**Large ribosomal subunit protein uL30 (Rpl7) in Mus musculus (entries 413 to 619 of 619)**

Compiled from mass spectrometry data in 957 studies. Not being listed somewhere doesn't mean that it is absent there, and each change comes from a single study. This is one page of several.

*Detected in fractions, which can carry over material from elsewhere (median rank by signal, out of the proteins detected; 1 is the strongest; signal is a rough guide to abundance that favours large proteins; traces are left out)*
- cortical neurons, membranes  no. 110 of 1900 (1 study)
- C2C12 cells, nucleus  no. 190 of 5800 (1 study)
- C2C12 myotubes, culture medium  no. 88 of 1200 (1 study)
- pancreatic islets, culture medium  no. 27 of 110 (1 study)
- embryonic fibroblasts, membranes  no. 160 of 3700 (1 study)
- small intestinal epithelial cells, membranes  no. 210 of 6400 (1 study)
- bone marrow neutrophils, neutrophil extracellular traps  no. 180 of 4600 (1 study)
- RAW264.7 cells, phagosomes  no. 140 of 2800 (1 study)
- RAW264.7 cells, exosomes  no. 77 of 790 (1 study)
- tail tendon, soluble fraction  no. 140 of 2600 (1 study)
- T-cell blasts, exosomes  no. 160 of 3100 (1 study)
- brain, RNA-bound proteins (XRNAX)  no. 74 of 670 (1 study)
- hepatic stellate cells, membranes  no. 180 of 3900 (1 study)
- GT1-7 cells, mitochondria  no. 180 of 3400 (1 study)
- brown adipocytes, mitochondria  no. 170 of 3200 (1 study)
- T-cell blasts, T-cell immunological synaptosomes  no. 180 of 3300 (1 study)
- MH-S cells, extracellular vesicles  no. 200 of 4300 (1 study)
- cytotoxic T cells, culture medium  no. 100 of 1000 (1 study)
- liver, nuclear extract  no. 260 of 6500 (1 study)
- cerebral cortex, synaptic fraction  no. 140 of 1700 (1 study)
- cancer-associated fibroblasts, culture medium  no. 200 of 3400 (1 study)
- pancreatic cancer cell lines, culture medium  no. 91 of 650 (1 study)
- inferior colliculus, synaptosome-enriched P2 fraction  no. 250 of 4700 (1 study)
- RAW264.7 cells, extracellular vesicles  no. 110 of 930 (1 study)
- retina, membranes  no. 190 of 2600 (2 studies, 140 to 240)
- skeletal muscle, insoluble fraction  no. 160 of 1800 (1 study)
- brain, pericentric heterochromatin  no. 200 of 2800 (1 study)
- heart, decellularized extracellular matrix  no. 200 of 2600 (1 study)
- liver, nucleus  no. 210 of 2800 (1 study)
- brain microvessels, microvascular fragments  no. 390 of 9100 (1 study)
- lens, membranes  no. 73 of 330 (1 study)
- pancreas, extracellular matrix  no. 58 of 200 (1 study)
- K7M2 cells, extracellular vesicles  no. 110 of 700 (1 study)
- brain, nucleus  no. 230 of 3100 (1 study)
- bone marrow-derived dendritic cells, phagosomes  no. 200 of 2300 (1 study)
- intestinal organoids, mitochondria  no. 220 of 2700 (1 study)
- bone marrow neutrophils, neutrophil extracellular traps (Mus musculus with SFTS virus)  no. 270 of 4200 (1 study)
- C2C12 cells, extracellular vesicles  no. 99 of 540 (1 study)
- Neuro-2a cells, insoluble fraction  no. 120 of 800 (1 study)
- liver, membranes  no. 260 of 3500 (1 study)
- 4T1 cells, extracellular vesicles  no. 150 of 1100 (1 study)
- liver, post-nuclear supernatant  no. 280 of 3800 (1 study)
- urinary bladder, integral membranes  no. 200 of 1800 (1 study)
- B16-F10 cells, extracellular vesicles  no. 180 of 1400 (2 studies, 160 to 190)
- hepatocytes, culture medium  no. 170 of 1400 (1 study)
- liver, cytoplasm  no. 390 of 6600 (1 study)
- spinal cord, insoluble fraction  no. 330 of 3800 (1 study)
- 8661 pancreatic cancer cells, culture medium  no. 280 of 2600 (1 study)
- cultured cancer cell lines, extracellular vesicles  no. 210 of 1400 (1 study)
- pancreas, soluble fraction  no. 370 of 4000 (1 study)
- primary myoblasts, cytoplasm  no. 360 of 3800 (1 study)
- B16-F1 cells, extracellular vesicles  no. 220 of 1500 (1 study)
- hippocampus, autophagic vesicles  no. 250 of 1800 (1 study)
- dental epithelium, cytoplasm  no. 170 of 790 (1 study)
- pancreas, peptide fraction (molecular weight cut-off filtrate)  no. 140 of 510 (1 study)
- cerebral cortex, cytosol  no. 560 of 8200 (1 study)
- splenic dendritic cells, plasma membrane  no. 230 of 1400 (1 study)
- brain endothelial cells, culture medium  no. 280 of 2000 (1 study)
- brown adipose tissue, mitochondria  no. 410 of 4300 (1 study)
- 3T3-J2 fibroblasts, culture medium  no. 210 of 1100 (1 study)
- intestine, integral membranes  no. 280 of 1900 (1 study)
- lung, integral membranes  no. 300 of 2200 (1 study)
- primary hepatocytes, culture medium  no. 340 of 2900 (1 study)
- lung, extracellular vesicles  no. 340 of 2600 (1 study)
- B16-F1R2 cells, extracellular vesicles  no. 260 of 1500 (1 study)
- liver, mitochondria  no. 310 of 2000 (7 studies, 260 to 520)
- hippocampus, cytosol  no. 630 of 7800 (1 study)
- bone marrow-derived macrophages, culture medium  no. 260 of 1200 (1 study)
- 9091 pancreatic cancer cells, culture medium  no. 390 of 2700 (1 study)
- primary hepatocytes, insoluble fraction  no. 360 of 2200 (1 study)
- cerebral cortex, synaptosomes  no. 620 of 6400 (2 studies, 480 to 760)
- hippocampus, soluble fraction  no. 300 of 1500 (1 study)
- gonadal white adipocytes, culture medium  no. 650 of 6900 (1 study)
- brain, membranes  no. 500 of 3900 (3 studies, 430 to 690)
- heart, mitochondria  no. 350 of 2000 (3 studies, 340 to 520)
- spleen, integral membranes  no. 390 of 2200 (1 study)
- hippocampus, synaptic membranes  no. 460 of 2900 (1 study)
- skeletal muscle, integral membranes  no. 280 of 1100 (1 study)
- liver, pericentric heterochromatin  no. 400 of 2100 (1 study)
- kidney, nuclear extract  no. 740 of 7200 (1 study)
- cerebellum, synaptic membranes  no. 480 of 3000 (1 study)
- heart, membranes  no. 560 of 3800 (2 studies, 390 to 730)
- embryonic stem cells, nuclear extract  no. 520 of 3200 (2 studies, 460 to 590)
- skeletal muscle, soluble fraction  no. 520 of 3100 (1 study)
- TKE2 cells, extracellular vesicles  no. 320 of 1200 (1 study)
- astrocytes, culture medium  no. 560 of 3400 (1 study)
- liver, extracellular vesicles  no. 350 of 1400 (1 study)
- brain, synaptic vesicles  no. 540 of 3100 (1 study)
- gastrocnemius muscle, soluble fraction  no. 640 of 4300 (1 study)
- kidney, integral membranes  no. 410 of 1700 (1 study)
- lung, nuclear extract  no. 840 of 7400 (1 study)
- embryonic fibroblasts, chromatin gradient fraction 2  no. 430 of 1900 (1 study)
- hippocampus, P2 membrane fraction  no. 550 of 2900 (1 study)
- SCLC cells, extracellular vesicles  no. 500 of 2300 (1 study)
- forebrain excitatory neurons, nucleus  no. 480 of 2100 (1 study)
- hippocampus, synaptosomes  no. 670 of 3900 (6 studies, 330 to 1000)
- prefrontal cortex, synaptic membranes  no. 590 of 3100 (1 study)
- embryonic fibroblasts, cytoplasm  no. 480 of 2000 (1 study)
- retina photoreceptor segments, photoreceptor segments  no. 620 of 3000 (1 study)
- epiblast stem cells, chromatin  no. 710 of 4000 (1 study)
- brain endothelial cells, extracellular vesicles  no. 790 of 4900 (1 study)
- striatum, synaptic membranes  no. 700 of 3000 (1 study)
- brain and spinal cord, myelin  no. 870 of 4400 (1 study)
- early differentiated embryonic stem cells, chromatin  no. 870 of 4200 (1 study)
- brain, synaptoneurosomes  no. 880 of 4300 (1 study)
- heart left ventricle, soluble fraction  no. 840 of 3800 (1 study)
- cortical cultures, culture medium (Mus musculus with Human alphaherpesvirus 1)  no. 700 of 2600 (1 study)
- cortical cultures, culture medium  no. 740 of 2500 (1 study)
- retina outer nuclear layer, outer nuclear layer  no. 880 of 3200 (1 study)
- striatum, synaptosomes  no. 1400 of 7800 (1 study)

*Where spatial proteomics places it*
- ribosome  kidney, liver, tibialis anterior muscle

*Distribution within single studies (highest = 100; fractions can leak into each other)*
- blastocyst 100, morula 11, metaphase II oocytes 8, 1-cell embryo 5, down to germinal vesicle oocytes 2
- liver 100, kidney 51, brain 34
- thymus 100, spleen 69, lung 40, kidney 12
- blastocyst 100, morula 59, 8-cell embryo 38, MII oocytes 27, down to late 2-cell embryo 17
- BV-2 cells 100, cultured microglia 49, microglia 32
- liver 100, kidney 55, brain 35
- bone marrow 100, spleen 75, liver 42, stomach 42, down to skeletal muscle 11
- paw skin 100, dorsal root ganglion 59, dorsal spinal cord 27, sciatic nerve 10
- fractions of neural stem cells: cytosol 100, whole 51, nucleus 16
- fractions of 4T1 cells: 2800 g pellet 100, small extracellular vesicles 88, large extracellular vesicles 80, blebbisomes 25, down to motile vesicles 2

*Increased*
- 8-cell embryo vs 4-cell embryo — mouse oocytes and preimplantation embryos — 2× (n=3)
- high-fat diet vs normal chow diet — aorta arch of adult male Ldlr-/- mice — 1.6× (n=5)
- angiotensin II infusion vs saline — aorta segments of adult male Apoe-/- mice — 1.7× (n=48)
- angiotensin II infusion vs saline — aorta segments of adult male Ldlr-/- mice — 1.6× (n=48)
- LPS + IL-4 stimulation vs naive — primary B cells from mouse lymph nodes, activated in culture — 3.6× (n=3)
- activated vs naive — primary B cells from mouse lymph nodes — 5.8× (n=3)
- LPS and IL-4 (24 h) vs naive — CD19+ B cells sorted from lymph nodes of adult C57BL/6 mice — 3.7× (n=3)
- TLR9 ligand added vs none, in wild-type B cells stimulated with anti-IgM and anti-CD40 — splenic CD23+ B cells from mice, purified and stimulated in vitro — 1.3× (n=4)
- TLR9 ligand added vs none, in Rock1 knockout B cells stimulated with anti-IgM and anti-CD40 — splenic CD23+ B cells from mice, purified and stimulated in vitro — 1.3× (n=4)
- anti-CD40 (40 h) vs naive — B cells purified from lymph nodes of adult C57BL/6 mice — 2.4× (n=3)
- anti-CD40 + IL-4 (40 h) vs naive — B cells purified from lymph nodes of adult C57BL/6 mice — 3.2× (n=3)
- anti-IgM (40 h) vs naive — B cells purified from lymph nodes of adult C57BL/6 mice — 4.5× (n=3)
- anti-IgM + anti-CD40 (40 h) vs naive — B cells purified from lymph nodes of adult C57BL/6 mice — 4.7× (n=3); this study has 2 more such comparisons
- blastocyst vs full-grown oocyte — blastocysts from C57BL/6J female x PWK/PhJ male mice, cultured in vitro from 8-cell embryos vs full-grown oocytes of C57BL/6J female mice — 5.6× (n=2)
- mTOR inhibitor (2 days) vs normal E4.5 — single pre-implantation mouse embryos — 1.7× (n=5)
- Compound 27 Elovl1 inhibitor (7 days) vs vehicle — membrane fraction of bone marrow cells from INR leukemic mice co-cultured with bone marrow endothelial cells — 1.8× (n=3)
- cold (6 °C) for 7 days vs thermoneutrality (30 °C) — crude mitochondrial fraction from brown adipose tissue of adult mice — quantified only in cold 7 d (n=3)
- unstable plaque vs healthy plaque-free artery — carotid artery and aortic vessel segments of ApoE-/- C57BL/6J mice on a high-fat diet after tandem stenosis surgery — 1.6× (n=8)
- 24 h anti-CD3/CD28 activation vs resting, wild type — naive CD4 T cells sorted from lymph nodes of mice — 1.5× (n=3)
- lysolecithin lesion at 7 dpi vs no injection — corpus callosum of mice — quantified only in 7 dpi (n=4)
- RAPIDASH eluate vs sucrose cushion pellet — ribosome-associated proteins enriched by RAPIDASH from mouse E14 embryonic stem cells vs ribosome-containing sucrose cushion pellet from mouse E14 embryonic stem cells — 1.9× (n=3)
- medium from Atg7 knockout adipocytes vs medium from wild type adipocytes, both on high-fat diet — medium conditioned for 24 h by gonadal white adipose tissue adipocytes from high-fat-diet-fed mice — 1.8× (n=4)
- Bud23 knockout (Mck-Cre) vs Cre-negative littermate control — hearts of 26-day-old Bud23 fl/fl mice — 1.6× (n=3)
- Rbm20 P635L knock-in vs wild type — NP-40 soluble fraction of left ventricles of 14-17 week old mice — 1.5× (n=6)
- LPS (6 h) vs untreated — immortalized mouse macrophages (wild type) — 1.5× (n=3)
- LPS (6 h) vs untreated, in MARCKS knockout cells — immortalized mouse macrophages with CRISPR MARCKS knockout — 1.5× (n=3)
- LPS (24 h) vs untreated, in MARCKS knockout cells — immortalized mouse macrophages with CRISPR MARCKS knockout — 1.5× (n=3)
- wild-type Citrobacter rodentium infection vs uninfected — intestinal epithelial cells isolated from the colon of mice — 1.5× (n=2)
- infection with M. smegmatis grown in minimal medium (12 h) vs uninfected — J774A.1 mouse macrophage cells — 1.6× (n=3)
- ischemia-reperfusion injury vs sham, both on control diet — kidney of male mice — 1.6× (n=3)
- ischemia-reperfusion injury vs sham, both on methionine-deprived diet — kidney of male mice — 1.5× (n=3)
- DEN-induced tumor vs nontumor tissue of DEN-treated mice — mitochondria isolated from liver of adult C3H/HeJ mice — 1.6× (n=9)
- Fbxl4 knockout vs wild type — liver of 1-year-old mice — 1.5× (n=3)
- high-fat diet vs normal chow diet — liver of adult male C57BL/6J mice — 1.7× (n=2)
- APP NL-G-F knock-in vs wild type, 12 months old — CD11b-positive microglia isolated from cerebrum of mice — 1.6× (n=3)
- morula vs 8-cell embryo — mouse oocytes and preimplantation embryos — 1.5× (n=3)
- 24 h activation with anti-CD3/CD28 vs resting, young mice — naive CD4+ T cells purified from spleens of mice — 1.8× (n=3)
- cycloheximide vs control — mouse NIH/3T3 fibroblasts — 1.7× (n=4)
- 24 h 2D culture of primary hepatocytes vs whole liver — primary hepatocytes isolated from liver of adult male C57BL/6NTac mice and 2D-cultured vs liver of adult male C57BL/6NTac mice — 1.9× (n=8)
- ERK inhibitor (24 h) vs DMSO — primary myoblasts isolated from mouse gastrocnemius muscle and expanded in culture — 1.5× (n=3)
- DMXAA (4 h) vs DMSO — serum-free conditioned medium of mouse RAW264.7 macrophage cells — 1.9× (n=3)
- activated (CD11a-positive) vs control (CD11a-negative) CD4+ T cells, in P2rx7 knockout mice — flow-sorted splenic CD4+ T cells from Plasmodium chabaudi-infected mice at day 6 of infection — 1.7× (n=3)

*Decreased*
- trametinib plus nintedanib (3 days) vs untreated — secreted proteins in concentrated culture supernatant of mouse 9091 pancreatic cancer cells — 1.7× (n=3)
- obese vs lean mice, ultracentrifugation-isolated AdEVs — adipocyte-derived extracellular vesicles from epididymal white adipose tissue of male C57BL/6J mice, isolated by ultracentrifugation — 1.5× (n=4)
- rapamycin vs no rapamycin, both with anti-IgM + anti-CD40 + IL-4 — primary B cells from mouse lymph nodes, activated in culture — 1.5× (n=3)
- M1 polarisation vs M0, wild-type macrophages — conditioned medium (secretome) of cultured wild-type mouse bone marrow-derived macrophages — 2.6× (n=4)
- M1 polarisation vs M0, c-Rel knockout macrophages — conditioned medium (secretome) of cultured c-Rel knockout mouse bone marrow-derived macrophages — 1.8× (n=4)
- 4 weeks vs 1 week of age — brain of C57BL/6J mice — 1.7× (n=9)
- 3 months vs 1 month old, wild type — crude synaptic vesicle fraction from brains of mice — 1.5× (n=3)
- ZNG1 mutant vs wild type, both with Beng50 — cultured mouse cells with mutant ZNG1 vs cultured mouse cells with wild-type ZNG1 — 1.7× (n=4)
- 2i + LIF medium vs serum + LIF medium — chromatin purified by SPACE from 46C mouse embryonic stem cells — 1.8× (n=2)
- hypoxia (10% O2) 24 h vs normoxia — mouse HL-1 cardiomyocyte cells — 2.2× (n=3)
- hypoxia (10% O2) 48 h vs normoxia — mouse HL-1 cardiomyocyte cells — 1.9× (n=3)
- day 4 neutrophils vs day 0 progenitors, control cells — neutrophils differentiated from mouse Hoxb8 cells for 4 days vs mouse Hoxb8 cell-derived progenitors, before differentiation — 1.7× (n=3)
- hepatocyte-specific Atg7 knockout vs control — cytoplasmic fraction of livers from 3-month-old C57BL/6 mice — 1.5×
- 450 mOsm/l medium vs 350 mOsm/l control, both at 37 °C — quiescent primary lung fibroblasts from mice, grown to confluence in culture — 1.3× (n=2)
- lorlatinib vs DMSO — mouse lung tumor-derived cells expressing Eml4-Alk variant 3 — 1.5× (n=4)
- day 21 vs day 7 of osteogenic differentiation — matrix vesicles isolated from extracellular matrix of MC3T3-E1 mouse osteoblast cultures — 4.3× (n=3)
- E15.5 vs E14 — neocortex lysate of CD-1 mice — 2.2× (n=3)
- IFN-γ activation vs resting — phagosomes isolated from RAW264.7 mouse macrophages — 1.7× (n=3)
- p300/CBP double knockout (day 5) vs wild type — tibialis anterior skeletal muscle of adult mice — 1.3× (n=3)

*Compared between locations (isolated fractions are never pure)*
- big EVs vs small EVs — Mus musculus 4T1 cells — 2.1× lower (n=3)
- MoVes vs small EVs — extracellular vesicles from mouse 4T1 breast cancer cells — 34× lower (n=3)
- MoVes vs large EVs — extracellular vesicles from mouse 4T1 breast cancer cells — 41× lower (n=3)
- brain capillary fraction vs whole brain lysate — Mus musculus — 1.8× higher (n=4)
- isolated brain endothelial cells vs full brain tissue — Mus musculus — 1.9× higher (n=4)
- tuft cells vs secretory progenitors and deep crypt secretory cells — Mus musculus — 1.6× lower (n=3)
- dorsal spinal cord vs dorsal root ganglia — Mus musculus — 2.1× lower (n=6)
- heart vs skeletal muscle — Mus musculus — 1.8× lower (n=4)
- kidney vs brain — Mus musculus — 1.5× higher (n=2)
- kidney vs liver, ZT4 — Mus musculus nuclear extract — 2.8× lower (n=3)
- kidney vs liver, ZT7 — Mus musculus nuclear extract — 3.4× lower (n=3)
- liver vs kidney — Mus musculus — 1.4× higher (n=4)
- liver vs brain — Mus musculus — 2.9× higher (n=2)
- liver vs brain — Mus musculus — 2.8× higher (n=2)
- lung vs kidney — Mus musculus — 3.1× higher (n=3)
- lung vs liver — Mus musculus membranes — 1.9× lower (n=3)
- lung vs liver, ZT7 — Mus musculus nuclear extract — 6× lower (n=3)
- nucleus vs whole cell input — mouse neural stem cells — 3.1× lower (n=4)
- nucleus vs cytosol — mouse neural stem cells — 6× lower (n=4)
- preCFU-E vs preMegE, both wild type — Mus musculus — 1.6× higher (n=3)
- outer nuclear layer vs photoreceptor segments, in control mice — Mus musculus — 1.8× lower (n=6)

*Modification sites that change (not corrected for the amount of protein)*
- T17 phosphorylation (P14148): JAK2 V617F vs wild-type JAK2, both untreated — mouse Ba/F3 pro-B cells expressing JAK2 — 1.5× lower (n=4)
- T17 phosphorylation (P14148): ruxolitinib and EPO vs EPO alone, wild-type JAK2 — mouse Ba/F3 pro-B cells expressing JAK2 — 1.6× lower (n=4)
- T17 phosphorylation (P14148): 4OHT induction of cRAF-ErT2 (2 h) vs non-induced, both with DMSO — Erk1-knockout, Erk2-null mouse embryonic stem cells expressing analogue-sensitive Erk2 Q103A and inducible cRAF-ErT2 — 1.5× higher (n=3)